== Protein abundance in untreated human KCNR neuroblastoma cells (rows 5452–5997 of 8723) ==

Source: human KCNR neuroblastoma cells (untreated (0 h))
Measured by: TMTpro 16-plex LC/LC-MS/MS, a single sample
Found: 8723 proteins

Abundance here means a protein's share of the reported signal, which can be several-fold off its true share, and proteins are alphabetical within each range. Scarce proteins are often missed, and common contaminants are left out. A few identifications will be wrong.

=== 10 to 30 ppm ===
gene,description
A6NM71,PRA1 family protein
ABCC10,ATP-binding cassette sub-family C member 10
ABL2,Tyrosine-protein kinase ABL2
ACAD11,Acyl-CoA dehydrogenase family member 11
ACSF2,"Medium-chain acyl-CoA ligase ACSF2, mitochondrial"
ACTR8,Actin-related protein 8
ADCY3,Adenylate cyclase type 3
ADGRB1,Adhesion G protein-coupled receptor B1
ADO_64564744_295aa,
ADPRS,ADP-ribosylhydrolase ARH3
AGFG2,Arf-GAP domain and FG repeat-containing protein 2
AHDC1,Transcription factor Gibbin
AHNAK2,Protein AHNAK2
AK6,Adenylate kinase isoenzyme 6
AKT2,RAC-beta serine/threonine-protein kinase
ALG10,"Dol-P-Glc:Glc(2)Man(9)GlcNAc(2)-PP-Dol alpha-1,2-glucosyltransferase"
AMMECR1,Nuclear protein AMMECR1
AMN1,Protein AMN1 homolog
ANKRD35,Ankyrin repeat domain-containing protein 35
ANKRD40,Ankyrin repeat domain-containing protein 40
ANO8,Anoctamin-8
AP4E1,AP-4 complex subunit epsilon-1
AP5Z1,AP-5 complex subunit zeta-1
APBA2,Amyloid-beta A4 precursor protein-binding family A member 2
APOE,Apolipoprotein E
APOO,MICOS complex subunit MIC26
ARFGAP3,ADP-ribosylation factor GTPase-activating protein 3
ARHGAP39,Rho GTPase-activating protein 39
ARHGEF6,Rho guanine nucleotide exchange factor 6
ARMC1,Armadillo repeat-containing protein 1
ARMC10,Armadillo repeat-containing protein 10
ARMC3,Armadillo repeat-containing protein 3
ASAP2,"Arf-GAP with SH3 domain, ANK repeat and PH domain-containing protein 2"
ASH1L,Histone-lysine N-methyltransferase ASH1L
ASRGL1,Isoaspartyl peptidase/L-asparaginase
ASXL1,Polycomb group protein ASXL1
ATAD2B,ATPase family AAA domain-containing protein 2B
ATF7,Cyclic AMP-dependent transcription factor ATF-7
ATG2B,Autophagy-related protein 2 homolog B
ATP6V0A2,V-type proton ATPase 116 kDa subunit a 2
ATPAF1,ATP synthase mitochondrial F1 complex assembly factor 1
ATRN,Attractin
ATXN3,Ubiquitinyl hydrolase 1
AURKA,Aurora kinase A
AVEN,Cell death regulator Aven
B4DHK3,"cDNA FLJ53788, highly similar to Homo sapiens misato homolog 1 (MSTO1), mRNA"
B4DP39,"cDNA FLJ59366, highly similar to SAPS domain family member 3"
B4DXN7,Receptor protein serine/threonine kinase
B4E098,Nucleolar protein 16
B7Z7D1,Non-specific serine/threonine protein kinase
B7Z880,Phospholipid-transporting ATPase
BAG1,BAG family molecular chaperone regulator 1
BCAR1,Breast cancer anti-estrogen resistance protein 1
BCKDHB,"2-oxoisovalerate dehydrogenase subunit beta, mitochondrial"
BCS1L,Mitochondrial chaperone BCS1
BEGAIN,Brain-enriched guanylate kinase-associated protein
BEND5,BEN domain-containing protein 5
BICRA,BRD4-interacting chromatin-remodeling complex-associated protein
BRMS1L,Breast cancer metastasis-suppressor 1-like protein
BRPF3,Bromodomain and PHD finger-containing protein 3
C2CD2L,Phospholipid transfer protein C2CD2L
C2CD5,C2 domain-containing protein 5
C3orf33,Protein C3orf33
C5orf22,UPF0489 protein C5orf22
CABIN1,Calcineurin-binding protein cabin-1
CACNB2,Voltage-dependent L-type calcium channel subunit beta-2
CAMK2A,Calcium/calmodulin-dependent protein kinase
CARMIL2,"Capping protein, Arp2/3 and myosin-I linker protein 2"
CASP3,Caspase-3
CBX4,E3 SUMO-protein ligase CBX4
CBY3,Sperm annulus positionning complex subunit Chibby3
CCDC127,Coiled-coil domain-containing protein 127
CCDC174,Coiled-coil domain-containing protein 174
CCDC90B,"Coiled-coil domain-containing protein 90B, mitochondrial"
CCM2,Cerebral cavernous malformations 2 protein
CD9,CD9 antigen
CDC37L1,Hsp90 co-chaperone Cdc37-like 1
CDCA2,Cell division cycle-associated protein 2
CDH11,Cadherin-11
CDK16,Cyclin-dependent kinase 16
CDK18,Cyclin-dependent kinase 18
CELSR3,Cadherin EGF LAG seven-pass G-type receptor 3
CENPE,Centromere-associated protein E
CENPH,Centromere protein H
CENPL,Centromere protein L
CEP128,Centrosomal protein of 128 kDa
CEP135,Centrosomal protein of 135 kDa
CEP152,Centrosomal protein of 152 kDa
CEP192,Centrosomal protein of 192 kDa
CEP20,Centrosomal protein 20
CEP290,Centrosomal protein of 290 kDa
CEP43,Centrosomal protein 43
CEP57,Centrosomal protein of 57 kDa
CEP70,Centrosomal protein of 70 kDa
CEP83,Centrosomal protein of 83 kDa
CERS5,Ceramide synthase 5
CFAP36,Cilia- and flagella-associated protein 36
CGRRF1,Cell growth regulator with RING finger domain protein 1
CHCHD4,Mitochondrial intermembrane space import and assembly protein 40
CIAO3,Cytosolic iron-sulfur assembly component 3
CLCN5,H(+)/Cl(-) exchange transporter 5
CLPTM1,Putative lipid scramblase CLPTM1
CLSPN,Claspin
CMIP,C-Maf-inducing protein
CNNM1,Metal transporter CNNM1
CNNM4,Metal transporter CNNM4
CNTLN,Centlein
COG1,Conserved oligomeric Golgi complex subunit 1
COL18A1,Collagen alpha-1(XVIII) chain
COL6A3,Collagen alpha-3(VI) chain
COPRS,Coordinator of PRMT5 and differentiation stimulator
CPNE8,Copine-8
CPSF4,Cleavage and polyadenylation specificity factor subunit 4
CRAT,Carnitine O-acetyltransferase
CRIPT,Cysteine-rich PDZ-binding protein
CRTC2,CREB-regulated transcription coactivator 2
CSNK1G1,Non-specific serine/threonine protein kinase
CSNK1G3,Casein kinase I isoform gamma-3
CSRP2,Cysteine and glycine-rich protein 2
CUL7,Cullin-7
D2HGDH,"D-2-hydroxyglutarate dehydrogenase, mitochondrial"
DCP1B,mRNA-decapping enzyme 1B
DCP2,m7GpppN-mRNA hydrolase
DCTN6,Dynactin subunit 6
DDX11,ATP-dependent DNA helicase DDX11
DDX11L8,Putative ATP-dependent DNA helicase DDX11-like protein 8
DECR2,"Peroxisomal 2,4-dienoyl-CoA reductase [(3E)-enoyl-CoA-producing]"
DEF6,Differentially expressed in FDCP 6 homolog
DEGS1,Sphingolipid delta(4)-desaturase DES1
DENND2A,DENN domain-containing protein 2A
DGKB,Diacylglycerol kinase beta
DHRSX,Polyprenol dehydrogenase
DHX34,Probable ATP-dependent RNA helicase DHX34
DIXDC1,Dixin
DLG5,Disks large homolog 5
DMD,Dystrophin
DNAH9,Dynein axonemal heavy chain 9
DNAJB4,DnaJ homolog subfamily B member 4
DNASE2,Deoxyribonuclease-2-alpha
DOM3Z,"Dom-3 homolog Z (C. elegans), isoform CRA_b"
DPH1,2-(3-amino-3-carboxypropyl)histidine synthase subunit 1
DPH2,2-(3-amino-3-carboxypropyl)histidine synthase subunit 2
DPY30,Protein dpy-30 homolog
DUS3L,tRNA-dihydrouridine(47) synthase [NAD(P)(+)]-like
DUSP12,Dual specificity protein phosphatase 12
DYNC2H1,Cytoplasmic dynein 2 heavy chain 1
DYNLL2,"Dynein light chain 2, cytoplasmic"
DZIP3,E3 ubiquitin-protein ligase DZIP3
E2F6,Transcription factor E2F6
E4F1,Transcription factor E4F1
ECHDC1,Ethylmalonyl-CoA decarboxylase
EDEM3,ER degradation-enhancing alpha-mannosidase-like protein 3
EFNB2,Ephrin-B2
EGFR,Epidermal growth factor receptor
EIF1AD,Probable RNA-binding protein EIF1AD
EMC10,ER membrane protein complex subunit 10
EMC8,ER membrane protein complex subunit 8
EML3,Echinoderm microtubule-associated protein-like 3
ENDOD1,Endonuclease domain-containing 1 protein
EPHB1,Ephrin type-B receptor 1
EPHX1,Epoxide hydrolase 1
EPHX2,Bifunctional epoxide hydrolase 2
ERICH1,Glutamate-rich protein 1
ETNK1,Ethanolamine kinase 1
FAM13A,Protein FAM13A
FAM171A1,Protein FAM171A1
FAM40B,"Family with sequence similarity 40, member B"
FAT3,Protocadherin Fat 3
FER,Tyrosine-protein kinase Fer
FIGNL1,Fidgetin-like protein 1
FNDC3A,Fibronectin type-III domain-containing protein 3A
FNTB,Protein farnesyltransferase subunit beta
FOXG1,Forkhead box protein G1
FOXJ2,Forkhead box protein J2
FRA10AC1,Protein FRA10AC1
FRMD8,FERM domain-containing protein 8
FRMPD3,FERM and PDZ domain-containing protein 3
FXYD6,FXYD domain-containing ion transport regulator 6
GAB2,GRB2-associated-binding protein 2
GABPA,GA-binding protein alpha chain
GALM,Galactose mutarotase
GALNT1,Polypeptide N-acetylgalactosaminyltransferase 1
GALNT14,Polypeptide N-acetylgalactosaminyltransferase 14
GALNT17,Polypeptide N-acetylgalactosaminyltransferase 17
GAMT,Guanidinoacetate N-methyltransferase
GATAD1,GATA zinc finger domain-containing protein 1
GCOM1,GRINL1A combined protein 15
GEMIN2,Gem-associated protein 2
GMEB1,Glucocorticoid modulatory element-binding protein 1
GMIP,GEM-interacting protein
GNAZ,Guanine nucleotide-binding protein G(z) subunit alpha
GNG2,Guanine nucleotide-binding protein G(I)/G(S)/G(O) subunit gamma-2
GNG4,Guanine nucleotide-binding protein G(I)/G(S)/G(O) subunit gamma-4
GNPDA2,Glucosamine-6-phosphate deaminase 2
GOSR1,Golgi SNAP receptor complex member 1
GPN1,GPN-loop GTPase 1
GPRIN3,G protein-regulated inducer of neurite outgrowth 3
GTF2B,Transcription initiation factor IIB
GTF2H4,General transcription factor IIH subunit 4
GTF2IRD1,General transcription factor II-I repeat domain-containing protein 1
GTSE1,G2 and S phase-expressed protein 1
GUCY1B1,Guanylate cyclase soluble subunit beta-1
HABP2,Factor VII-activating protease
HACE1,E3 ubiquitin-protein ligase HACE1
HDAC9,Histone deacetylase 9
HEATR3,HEAT repeat-containing protein 3
HEMK2,Methyltransferase HEMK2
HGSNAT,Heparan-alpha-glucosaminide N-acetyltransferase
HLCS,Biotin--protein ligase
HMCES,Abasic site processing protein HMCES
HMGCR,3-hydroxy-3-methylglutaryl-coenzyme A reductase
HOMER1,Homer protein homolog 1
HOXD8,Homeobox protein Hox-D8
HPSE,Heparanase
HRAS,GTPase HRas
HS2ST1,Heparan sulfate 2-O-sulfotransferase 1
HSF2,Heat shock factor protein 2
HSPA13,Heat shock 70 kDa protein 13
IBTK,Inhibitor of Bruton tyrosine kinase
ICA1,Islet cell autoantigen 1
ICMT,Protein-S-isoprenylcysteine O-methyltransferase
IDUA,Alpha-L-iduronidase
IFT27,Intraflagellar transport protein 27 homolog
IFT46,Intraflagellar transport protein 46 homolog
IFT57_107941189_436aa,
IFT80,Intraflagellar transport protein 80 homolog
IGSF9B,Protein turtle homolog B
IMPACT,Protein IMPACT
INCENP,Inner centromere protein
INSM2,Insulinoma-associated protein 2
INTS12,Integrator complex subunit 12
INTS5,Integrator complex subunit 5
ISCA1,"Iron-sulfur cluster assembly 1 homolog, mitochondrial"
ITPK1,Inositol-tetrakisphosphate 1-kinase
JMJD6,Bifunctional arginine demethylase and lysyl-hydroxylase JMJD6
JUNB,Transcription factor JunB
KCNH2,Voltage-gated inwardly rectifying potassium channel KCNH2
KDM4A,Lysine-specific demethylase 4A
KEAP1,Kelch-like ECH-associated protein 1
KIAA0319L,Dyslexia-associated protein KIAA0319-like protein
KIAA0528,"KIAA0528, isoform CRA_b"
KIAA1143,Uncharacterized protein KIAA1143
KIAA1549,UPF0606 protein KIAA1549
KIAA1671,Uncharacterized protein KIAA1671
KIF13A,Kinesin-like protein KIF13A
KMT2C,Histone-lysine N-methyltransferase 2C
KNL1,Outer kinetochore KNL1 complex subunit KNL1
KRIT1,Krev interaction trapped protein 1
L3MBTL3,Lethal(3)malignant brain tumor-like protein 3
LAMB2,Laminin subunit beta-2
LAMP2,Lysosome-associated membrane glycoprotein 2
LAMTOR1,Ragulator complex protein LAMTOR1
LARP4,La-related protein 4
LCOR,Ligand-dependent corepressor
LIFR,Leukemia inhibitory factor receptor
LIMD2,LIM domain-containing protein 2
LMTK2,Serine/threonine-protein kinase LMTK2
LRCH4,Leucine-rich repeat and calponin homology domain-containing protein 4
LRP6,Low-density lipoprotein receptor-related protein 6
LRRC45,Leucine-rich repeat-containing protein 45
LRRC8C,Volume-regulated anion channel subunit LRRC8C
LYSMD2,LysM and putative peptidoglycan-binding domain-containing protein 2
MAGED4,Melanoma-associated antigen D4
MAGEH1,Melanoma-associated antigen H1
MAML3,Mastermind-like protein 3
MAN2B1,Lysosomal alpha-mannosidase
MAPK10,Mitogen-activated protein kinase 10
MAPK14,Mitogen-activated protein kinase 14
MAPKBP1,Mitogen-activated protein kinase-binding protein 1
MARF1,Meiosis regulator and mRNA stability factor 1
MATN2,Matrilin-2
MBIP,MAP3K12-binding inhibitory protein 1
MCF2L,Guanine nucleotide exchange factor DBS
MCM9,DNA helicase MCM9
MCU,"Calcium uniporter protein, mitochondrial"
MCUR1,Mitochondrial calcium uniporter regulator 1
MECR,"Enoyl-[acyl-carrier-protein] reductase, mitochondrial"
MED26,Mediator of RNA polymerase II transcription subunit 26
METTL17,"Ribosome assembly protein METTL17, mitochondrial"
METTL18,Histidine protein methyltransferase 1 homolog
METTL9,Protein-L-histidine N-pros-methyltransferase
MGAT5,"Alpha-1,6-mannosylglycoprotein 6-beta-N-acetylglucosaminyltransferase A"
MIB1,E3 ubiquitin-protein ligase MIB1
MIER3,Mesoderm induction early response protein 3
MINDY3,Ubiquitin carboxyl-terminal hydrolase MINDY-3
MKRN2,E3 ubiquitin-protein ligase makorin-2
MLF2,Myeloid leukemia factor 2
MLLT10,Protein AF-10
MMAA,"Methylmalonic aciduria type A protein, mitochondrial"
MND1,Meiotic nuclear division protein 1 homolog
MOV10,Helicase MOV-10
MPG,DNA-3-methyladenine glycosylase
MPI,Mannose-6-phosphate isomerase
MPP1,55 kDa erythrocyte membrane protein
MRPL10,Large ribosomal subunit protein uL10m
MTFR2,Mitochondrial fission regulator 2
MTG2,Mitochondrial ribosome-associated GTPase 2
MTUS1,Microtubule-associated tumor suppressor 1
MTX2,Metaxin-2
MYBL2,Myb-related protein B
MYO5C,Unconventional myosin-Vc
NAF1,H/ACA ribonucleoprotein complex non-core subunit NAF1
NBPF15_148556096_49aa,
NDRG3,Protein NDRG3
NEDD1,Protein NEDD1
NFAT5,Nuclear factor of activated T-cells 5
NFKB2,Nuclear factor NF-kappa-B p100 subunit
NGLY1,Peptide-N(4)-(N-acetyl-beta-glucosaminyl)asparagine amidase
NHERF2,Na(+)/H(+) exchange regulatory cofactor NHE-RF2
NKIRAS2,NF-kappa-B inhibitor-interacting Ras-like protein 2
NPIPB2,Nuclear pore complex-interacting protein family member B2
NQO2,Ribosyldihydronicotinamide dehydrogenase [quinone]
NRDE2,Nuclear exosome regulator NRDE2
NSG1,Neuronal vesicle trafficking-associated protein 1
NT5C1A,Cytosolic 5'-nucleotidase 1A
NTAN1,Protein N-terminal asparagine amidohydrolase
NUB1,NEDD8 ultimate buster 1
NUDT16L1,Tudor-interacting repair regulator protein
NXN,Nucleoredoxin
OBSCN,Obscurin
ODF2,Outer dense fiber protein 2
ODR4,Protein odr-4 homolog
OSBPL7,Oxysterol-binding protein-related protein 7
OSGEPL1,"tRNA N6-adenosine threonylcarbamoyltransferase, mitochondrial"
OTUD4,OTU domain-containing protein 4
OTUD7A,OTU domain-containing protein 7A
OXNAD1,Oxidoreductase NAD-binding domain-containing protein 1
PAK4,Serine/threonine-protein kinase PAK 4
PAPOLG,Poly(A) polymerase gamma
PARD6G,Partitioning defective 6 homolog gamma
PBX1,Pre-B-cell leukemia transcription factor 1
PBX3,Pre-B-cell leukemia transcription factor 3
PCDH1,Protocadherin-1
PCMTD2,Protein-L-isoaspartate O-methyltransferase domain-containing protein 2
PDCD7,Programmed cell death protein 7
PDZD4,PDZ domain-containing protein 4
PEX1,Peroxisomal ATPase PEX1
PEX14,Peroxisomal membrane protein PEX14
PHF1,PHD finger protein 1
PHF10,PHD finger protein 10
PHF23,PHD finger protein 23
PHKA2,"Phosphorylase b kinase regulatory subunit alpha, liver isoform"
PHYHIP,Phytanoyl-CoA hydroxylase-interacting protein
PISD,"Phosphatidylserine decarboxylase proenzyme, mitochondrial"
PJA1,E3 ubiquitin-protein ligase Praja-1
PLCL1,Inactive phospholipase C-like protein 1
PLEKHA5,Pleckstrin homology domain-containing family A member 5
PLEKHH3,Pleckstrin homology domain-containing family H member 3
PLGRKT,Plasminogen receptor (KT)
PLPPR3,Phospholipid phosphatase-related protein type 3
PLXNA3,Plexin-A3
PLXNA4,Plexin-A4
POC5,Centrosomal protein POC5
POLR1F,DNA-directed RNA polymerase I subunit RPA43
POLR3H,DNA-directed RNA polymerase III subunit RPC8
POMZP3,POM121 and ZP3 fusion protein
PPP3R1,Calcineurin subunit B type 1
PRDM10,PR domain zinc finger protein 10
PRDM15,PR domain zinc finger protein 15
PREB,Guanine nucleotide-exchange factor SEC12
PREX1,"Phosphatidylinositol 3,4,5-trisphosphate-dependent Rac exchanger 1 protein"
PRKAG1,5'-AMP-activated protein kinase subunit gamma-1
PRKCB,Protein kinase C beta type
PSRC1,Proline/serine-rich coiled-coil protein 1
PTBP1_797497_128aa,
PTDSS2,Phosphatidylserine synthase 2
PTGR1,Prostaglandin reductase 1
PTP4A1,Protein tyrosine phosphatase type IVA 1
PTPRN,Receptor-type tyrosine-protein phosphatase-like N
PYCR3,Pyrroline-5-carboxylate reductase 3
Q13088,ZEB
QKI,KH domain-containing RNA-binding protein QKI
RAB11FIP2,Rab11 family-interacting protein 2
RAB30,Ras-related protein Rab-30
RABEP2,Rab GTPase-binding effector protein 2
RABL2A,Rab-like protein 2A
RALGAPA2,Ral GTPase-activating protein subunit alpha-2
RAP2C,Ras-related protein Rap-2c
RASA4,Ras GTPase-activating protein 4
RASAL2,Ras GTPase-activating protein nGAP
RBBP9,Serine hydrolase RBBP9
RETREG2,Reticulophagy regulator 2
RHOB,Rho-related GTP-binding protein RhoB
RHOT1,Mitochondrial Rho GTPase 1
RIMS2,Regulating synaptic membrane exocytosis protein 2
RING1,E3 ubiquitin-protein ligase RING1
RIOK3,Serine/threonine-protein kinase RIO3
RNASEH2B,Ribonuclease H2 subunit B
RNF168,E3 ubiquitin-protein ligase RNF168
RNPC3,RNA-binding region-containing protein 3
ROBO1,Roundabout homolog 1
RPAP1,RNA polymerase II-associated protein 1
RPAP2,Putative RNA polymerase II subunit B1 CTD phosphatase RPAP2
RPLP1,Large ribosomal subunit protein P1
RPS15,Small ribosomal subunit protein uS19
RSAD1,"Radical S-adenosyl methionine domain-containing protein 1, mitochondrial"
RSPRY1,RING finger and SPRY domain-containing protein 1
RTL8C,Retrotransposon Gag-like protein 8C
SCARB1,Scavenger receptor class B member 1
SCLT1,Sodium channel and clathrin linker 1
SCX,Basic helix-loop-helix transcription factor scleraxis
SDCCAG8,Serologically defined colon cancer antigen 8
SEMA4C,Semaphorin-4C
SENP6,Sentrin-specific protease 6
SERF2,Small EDRK-rich factor 2
SERINC1,Serine incorporator 1
SETD1A,Histone-lysine N-methyltransferase SETD1A
SH3BP5,SH3 domain-binding protein 5
SHC3,SHC-transforming protein 3
SHKBP1,SH3KBP1-binding protein 1
SHTN1,Shootin-1
SIGLEC1,Sialoadhesin
SIGMAR1,Sigma non-opioid intracellular receptor 1
SIK3,Serine/threonine-protein kinase SIK3
SIN3B,Paired amphipathic helix protein Sin3b
SIPA1,Signal-induced proliferation-associated protein 1
SIX3,Homeobox protein SIX3
SKA2,Spindle and kinetochore-associated protein 2
SLAIN2,SLAIN motif-containing protein 2
SLC12A2,Solute carrier family 12 member 2
SLC12A7,Solute carrier family 12 member 7
SLC12A9,Solute carrier family 12 member 9
SLC22A17,Solute carrier family 22 member 17
SLC25A25,Mitochondrial adenyl nucleotide antiporter SLC25A25
SLC25A51,Mitochondrial nicotinamide adenine dinucleotide transporter SLC25A51
SLC2A13,Proton myo-inositol cotransporter
SLC5A6,Sodium-dependent multivitamin transporter
SLC6A6,Transporter
SMCR8,Guanine nucleotide exchange protein SMCR8
SMG9,Nonsense-mediated mRNA decay factor SMG9
SMURF2,E3 ubiquitin-protein ligase SMURF2
SNIP1,Smad nuclear-interacting protein 1
SNRNP27,U4/U6.U5 small nuclear ribonucleoprotein 27 kDa protein
SNX11,Sorting nexin-11
SNX32,Sorting nexin-32
SNX7,Sorting nexin-7
SORBS2,Sorbin and SH3 domain-containing protein 2
SOS2,Son of sevenless homolog 2
SPC25,Kinetochore protein Spc25
SPG7,Mitochondrial inner membrane m-AAA protease component paraplegin
SPRTN,DNA-dependent metalloprotease SPRTN
SRGAP1,SLIT-ROBO Rho GTPase-activating protein 1
SRP19,Signal recognition particle 19 kDa protein
SRR,Serine racemase
ST6GAL2,"Beta-galactoside alpha-2,6-sialyltransferase 2"
ST8SIA3,"Alpha-N-acetylneuraminate alpha-2,8-sialyltransferase ST8SIA3"
STIM2,Stromal interaction molecule 2
STK11IP,Serine/threonine-protein kinase 11-interacting protein
STK3,Serine/threonine-protein kinase 3
STK36,Serine/threonine-protein kinase 36
STON2,Stonin-2
STX17,Syntaxin-17
SUCLG2,"Succinate--CoA ligase [GDP-forming] subunit beta, mitochondrial"
SUDS3,Sin3 histone deacetylase corepressor complex component SDS3
SUPT7L,STAGA complex 65 subunit gamma
SURF1,Surfeit locus protein 1
SV2C,Synaptic vesicle glycoprotein 2C
SYF2,Pre-mRNA-splicing factor SYF2
TAC3,Tachykinin-3
TADA1,Transcriptional adapter 1
TAF4,Transcription initiation factor TFIID subunit 4
TAF6L,TAF6-like RNA polymerase II p300/CBP-associated factor-associated factor 65 kDa subunit 6L
TAPT1,Transmembrane anterior posterior transformation protein 1 homolog
TATDN3,Deoxyribonuclease TATDN3
TBC1D22B,TBC1 domain family member 22B
TBC1D2B,TBC1 domain family member 2B
TBC1D9,TBC1 domain family member 9
TCEA2,Transcription elongation factor A protein 2
TECPR1,Tectonin beta-propeller repeat-containing protein 1
TENT4A,Terminal nucleotidyltransferase 4A
TGOLN2,Trans-Golgi network integral membrane protein 2
TIMM10B,Mitochondrial import inner membrane translocase subunit Tim10 B
TIMM17B,Mitochondrial import inner membrane translocase subunit Tim17-B
TIMMDC1,"Complex I assembly factor TIMMDC1, mitochondrial"
TMED5,Transmembrane emp24 domain-containing protein 5
TMEM126B,"Complex I assembly factor TMEM126B, mitochondrial"
TMEM131,Transmembrane protein 131
TMEM132E,Transmembrane protein 132E
TMEM181,Transmembrane protein 181
TMEM201,Transmembrane protein 201
TMEM263,Transmembrane protein 263
TMEM41B,Transmembrane protein 41B
TMEM45B,Transmembrane protein 45B
TMEM70,"Transmembrane protein 70, mitochondrial"
TNRC18,Trinucleotide repeat-containing gene 18 protein
TOE1,Target of EGR1 protein 1
TONSL,Tonsoku-like protein
TOR1B,Torsin-1B
TRAM1,Translocating chain-associated membrane protein 1
TRAPPC10,Trafficking protein particle complex subunit 10
TRAPPC2L,Trafficking protein particle complex subunit 2-like protein
TRIM29,Tripartite motif-containing protein 29
TRIM32,E3 ubiquitin-protein ligase TRIM32
TRIP10,Cdc42-interacting protein 4
TRIP6,Thyroid receptor-interacting protein 6
TSEN2,tRNA-splicing endonuclease subunit Sen2
TSPYL,TSPYL protein
TTC12,Tetratricopeptide repeat protein 12
TTC39C,Tetratricopeptide repeat protein 39C
TTC7B,Tetratricopeptide repeat protein 7B
TTYH3,Protein tweety homolog 3
uc001htg.2,"Homo sapiens cDNA FLJ36611 fis, clone TRACH2016080."
uc011aqy.2,"Homo sapiens G-2 and S-phase expressed 1 (GTSE1), mRNA."
UGGT2,UDP-glucose:glycoprotein glucosyltransferase 2
UNC119,Protein unc-119 homolog A
UNC5B_72972586_997aa,
USP42,Ubiquitin carboxyl-terminal hydrolase 42
USP46,Ubiquitin carboxyl-terminal hydrolase 46
USP6NL,USP6 N-terminal-like protein
VEZF1,Vascular endothelial zinc finger 1
VIPAS39,Spermatogenesis-defective protein 39 homolog
VPS11,Vacuolar protein sorting-associated protein 11 homolog
VPS13B,Intermembrane lipid transfer protein VPS13B
VPS37B,Vacuolar protein sorting-associated protein 37B
WDFY2,WD repeat and FYVE domain-containing protein 2
WDR17,WD repeat-containing protein 17
WDR19,WD repeat-containing protein 19
WRN,Bifunctional 3'-5' exonuclease/ATP-dependent helicase WRN
WWP1,NEDD4-like E3 ubiquitin-protein ligase WWP1
YEATS2,YEATS domain-containing protein 2
ZBTB33,Transcriptional regulator Kaiso
ZBTB34,Zinc finger and BTB domain-containing protein 34
ZBTB40,Zinc finger and BTB domain-containing protein 40
ZC3HAV1L,Zinc finger CCCH-type antiviral protein 1-like
ZC4H2,Zinc finger C4H2 domain-containing protein
ZDHHC17,Palmitoyltransferase ZDHHC17
ZDHHC5,Palmitoyltransferase ZDHHC5
ZFP106,"Zinc finger protein 106 homolog (Mouse), isoform CRA_a"
ZFTRAF1,Zinc finger TRAF-type-containing protein 1
ZGPAT,Zinc finger CCCH-type with G patch domain-containing protein
ZKSCAN8,Zinc finger protein with KRAB and SCAN domains 8
ZMIZ1,Zinc finger MIZ domain-containing protein 1
ZMIZ2,Zinc finger MIZ domain-containing protein 2
ZNF131,Zinc finger protein 131
ZNF148,Zinc finger protein 148
ZNF320,Zinc finger protein 320
ZNF385A,Zinc finger protein 385A
ZNF431,Zinc finger protein 431
ZNF516,Zinc finger protein 516
ZNF540,Zinc finger protein 540
ZNF623,Zinc finger protein 623
ZNF625,Zinc finger protein 625
ZNF8,Zinc finger protein 8
ZSWIM8,Zinc finger SWIM domain-containing protein 8
ZYG11B,Protein zyg-11 homolog B
ZZZ3,ZZ-type zinc finger-containing protein 3